Title: Lipid species in the liver of newborn wild-type mice at postnatal day 0

Livers were taken from newborn mice on the day of birth and snap-frozen. Lipids were extracted with a panel of class-specific internal standards and measured by direct-infusion shotgun mass spectrometry in positive ion mode. These wild-type pups carry floxed Spi1 alleles without Cre and served as littermate controls in a study of how Kupffer cells, the liver's resident macrophages, shape hepatocyte metabolism around birth.

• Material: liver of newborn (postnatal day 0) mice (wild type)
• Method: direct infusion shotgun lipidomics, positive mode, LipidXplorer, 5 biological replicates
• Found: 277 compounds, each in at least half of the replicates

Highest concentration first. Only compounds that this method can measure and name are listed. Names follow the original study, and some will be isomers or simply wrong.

• TG 52:3
• CE 18:1
• TG 54:3
• PC 36:4
• TG 50:2
• PE 38:6
• PE 38:4
• PC 34:2
• TG 56:6
• TG 54:4
• TG 52:4
• PC 38:6
• PC 36:2
• TG 54:5
• TG 56:7
• PC 38:4
• TG 54:2
• TG 54:6
• TG 56:5
• PC 38:5
• PC 36:3
• TG 58:7
• PE 40:6
• TG 50:3
• TG 58:8
• CE 16:1
• TG 40:1
• PE 38:5
• CE 16:0
• PC 40:6
• PS 38:4
• TG 48:1
• CE 18:2
• TG 52:5
• PE 40:7
• TG 48:2
• TG 56:8
• PE 36:4
• PC 38:3
• TG 58:6
• PC 32:0
• TG 42:1
• TG 58:9
• PC 32:1
• MG 16:0
• DG 36:2
• CE 18:0
• TG 46:1
• LPE 18:0
• PS 40:6
• PC 40:7
• DG 34:1
• PE 40:5
• PE 36:2
• TG 44:1
• TG 54:7
• PC 34:3
• LPC 18:0
• PE 34:1
• TG 44:0
• PC 36:5
• TG 50:4
• PS 40:5
• PE 34:2
• TG 56:3
• TG 58:10
• TG 46:2
• PE 36:3
• TG 60:11
• TG 42:2
• TG 48:3
• MG 18:1
• LPC 18:1
• LPE 22:6
• PC 38:7
• TG 48:0
• DG 36:3
• DG 34:2
• CE 20:4
• Cer 18:1;O2/16:0
• TG 60:9
• TG 53:6
• TG 52:6
• PE 36:1
• TG 51:2
• PS 36:2
• TG 44:2
• Cer 18:1;O2/24:1
• TG 60:8
• LPE 18:1
• DG 32:0
• TG 53:3
• PS 40:4
• TG 53:7
• DG 36:1
• TG 53:2
• LPC 22:6
• PC O-38:4
• PS 38:6
• TG 39:1
• PE 38:3
• TG 60:7
• DG 32:1
• TG 58:5
• PC O-36:3
• Cer 18:1;O2/24:0
• LPC 20:4
• PE 40:4
• TG 49:1
• TG 56:9
• TG 51:3
• PE 40:8
• TG 50:5
• HexCer 18:1;O2/24:0
• TG 54:8
• PS 38:3
• LPC O-18:0
• TG 62:12
• PE 38:7
• DG 30:0
• LPC 18:2
• TG 51:1
• TG 46:3
• PC 34:4
• CE 22:4
• Cer 18:1;O2/16:2
• TG 45:1
• TG 43:1
• TG 53:4
• CE 20:3
• TG 43:0
• LPE 22:5
• PC 32:2
• TG 47:1
• TG 60:6
• Cer 18:1;O2/18:0
• MG 14:0
• PC O-36:1
• HexCer 18:1;O2/22:0
• HexCer 18:1;O2/24:1
• LPC 22:5
• CE 20:1
• DG 36:4
• DG 30:1
• PC O-34:1
• PC 38:2
• PC 36:6
• PE 36:5
• TG 39:2
• PE O-38:4
• TG 58:4
• PG 30:1
• PE O-38:5
• PE 32:1
• MG 18:2
• PC O-38:5
• CE 20:2
• Hex2Cer 18:1;O2/24:0
• CE 18:3
• PC O-40:6
• TG 41:2
• PC O-36:2
• Hex2Cer 18:1;O2/24:1
• PE 42:8
• DG 32:2
• TG 44:3
• PC O-38:3
• PE 34:3
• LPC 20:3
• PE O-36:4
• Cer 18:1;O2/24:2
• TG 58:3
• LPC 16:1
• TG 53:1
• TG 55:3
• DG 38:5
• DG 34:3
• LPE 18:2
• PE 38:2
• TG 47:2
• PC O-40:5
• PE 34:0
• DG 38:4
• PE 32:0
• HexCer 18:0;O2/18:3
• TG 49:3
• TG 37:2
• TG 45:2
• PC O-36:4
• TG 43:2
• PE O-40:6
• TG 57:6
• TG 55:4
• LPC 24:0
• PC 42:7
• PE O-40:5
• DG 36:0
• PC 42:6
• PE 42:7
• PC 42:5
• LPC O-20:5
• PE O-36:1
• PE O-36:3
• DG 38:3
• CE 20:0
• TG 60:5
• CE 24:1
• Hex2Cer 18:1;O2/22:0
• PE 42:5
• DG 38:2
• MG 16:1
• CE 22:3
• DG 40:6
• DG 38:6
• PE O-40:4
• PE 42:6
• TG 51:4
• PC O-40:4
• PG 38:4
• PE O-38:6
• TG 56:1
• PE 40:3
• PE O-40:7
• CE 24:4
• PC 32:3
• PE 40:2
• PE O-36:2
• LPC 22:0
• PC 40:3
• CE 16:2
• LPC 18:3
• Cer 18:1;O2/22:1
• PE O-36:0
• DG 30:2
• TG 39:3
• LPC 22:4
• PC O-40:7
• TG 60:4
• LPC 20:2
• TG 60:3
• LPC 20:1
• PE 42:4
• LPE 16:1
• PC O-34:2
• PE O-40:8
• LPC 26:0
• TG 37:3
• TG 57:5
• TG 59:7
• PE 42:1
• PE O-38:7
• PC O-38:2
• TG 47:6
• LPC 24:1
• LPC O-22:5
• Cer 18:1;O2/12:0
• PE 32:2
• Cer 18:1;O2/16:1
• PE 42:3
• Hex2Cer 18:1;O2/20:0
• PE 42:2
• PC O-40:3
• Cer 18:1;O2/28:1
• LPC 24:6
• LPC 26:1
• PC O-38:0
• Hex2Cer 18:1;O2/20:2
• LPC O-18:1
• LPC 20:5
• PC 32:4
• LPC 22:1
• LPC 22:3
• LPC O-24:0
• LPC O-16:1
• LPC 16:2
• LPC O-18:2
• LPC O-22:0

Triacylglycerols and cholesteryl oleate rank at the top, alongside phosphatidylcholines and phosphatidylethanolamines carrying arachidonate- and docosahexaenoate-type polyunsaturated chains (PC 36:4, PE 38:4, PE 38:6), a typical hepatic lipid profile.